Title: Proteins of dragline silk from the orb-weaver spider Nephila pilipes

Dragline silk is the spider's safety line and the frame of its orb web. It is spun mainly from the major ampullate gland and is built chiefly from very large, repetitive proteins called major ampullate spidroins (MaSp). It also carries smaller non-spidroin components, such as the spider silk-constituting elements (SpiCE). Here, dragline fibres of Nephila pilipes were digested and analysed by mass spectrometry to catalogue their protein content.

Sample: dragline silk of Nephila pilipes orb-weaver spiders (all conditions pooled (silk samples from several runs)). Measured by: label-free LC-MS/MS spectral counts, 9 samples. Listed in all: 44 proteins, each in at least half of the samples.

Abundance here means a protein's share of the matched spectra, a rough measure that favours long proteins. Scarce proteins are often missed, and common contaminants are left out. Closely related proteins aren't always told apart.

1. Major ampullate spidroin 3C variant 1 (MaSp3C1)	39%
2. Major ampullate spidroin 3B variant 1 (MaSp3B1)	31%
3. Uncharacterized protein (NPIL_72661)	11%
4. Major ampullate spidroin 1D variant 1 (MaSp1D1)	1.9%
5. Spider venom protein (NPIL_275751)	1.3%
6. Spider silk-constituting element SpiCE-NMa2A5 (SpiCE-NMa2A5)	1.3%
7. Spider silk-constituting element SpiCE-NMa2A1 (SpiCE-NMa2A1)	1.2%
8. Tubuliform egg casing silk strands structural domain-containing protein (NPIL_571941)	1%
9. Spider venom protein (NPIL_327891)	0.99%
10. Uncharacterized protein (AVEN_10361_1)	0.94%
11. Major ampullate spidroin 1A variant 1 (MaSp1A1)	0.89%
12. Major ampullate spidroin 2A variant 3 (MaSp2A3)	0.88%
13. Uncharacterized protein (NPIL_72651)	0.75%
14. Spider silk-constituting element SpiCE-NMa1 (SpiCE-NMa1)	0.68%
15. Kunitz-type serine protease inhibitor A (NCL1_58485)	0.67%
16. Spider silk-constituting element SpiCE-NMa2A4 (SpiCE-NMa2A4)	0.53%
17. Uncharacterized protein (AVEN_51538_1)	0.52%
18. Papilin (X975_21234)	0.52%
19. Kunitz-type U19-barytoxin-Tl1a (NPIL_54541)	0.43%
20. Spider venom protein (NPIL_327901)	0.38%
21. Aciniform spidroin 1A variant 1 (AcSp1A1)	0.38%
22. Venom allergen 5 (NPIL_305621)	0.38%
23. Uncharacterized protein (NCL1_33065)	0.31%
24. Tubuliform egg casing silk strands structural domain-containing protein (AVEN_149801_1)	0.3%
25. Spider venom protein (NPIL_327862)	0.29%
26. Single domain-containing protein (NPIL_338801)	0.26%
27. Spider venom protein (NCL1_22245)	0.26%
28. Uncharacterized protein (NCL1_48740)	0.23%
29. Spider venom protein (NPIL_327911)	0.18%
30. TIL domain-containing protein (NPIL_638311)	0.16%
31. TIL domain-containing protein (NPIL_282441)	0.16%
32. Uncharacterized protein (NPIL_104201)	0.15%
33. Uncharacterized protein (NPIL_302211)	0.14%
34. Single domain-containing protein (NPIL_338791)	0.11%
35. RVP domain-containing protein (AVEN_143915_1)	0.1%
36. Pyriform spidroin 1A variant 1 (PySp1A1)	0.1%
37. Thyroglobulin type-1 domain-containing protein (NPIL_690071)	0.083%
38. SCP domain-containing protein (NPIL_532201)	0.083%
39. Dentin sialophosphoprotein-like (NCL1_12872)	0.075%
40. Uncharacterized protein (NPIL_674331)	0.074%
41. Uncharacterized protein (NPIL_96511)	0.074%
42. Superoxide dismutase (Sod1)	0.071%
43. Uncharacterized protein (NCL1_55217)	0.07%
44. Minor ampullate spidroin 1B variant 2 (MiSp1B2)	0.063%

Major ampullate spidroins lead the list, with MaSp3 variants above MaSp1 and MaSp2, and several SpiCE proteins follow at much lower levels. Low-ranking spidroins typical of other silk glands (aciniform, pyriform and minor ampullate) may come from fibres of other glands laid down with the dragline. Spectral counts favour long proteins, which exaggerates the lead of the giant spidroins, and the proteins annotated as venom proteins or Kunitz-type inhibitors are named by sequence similarity, not by any known role in silk.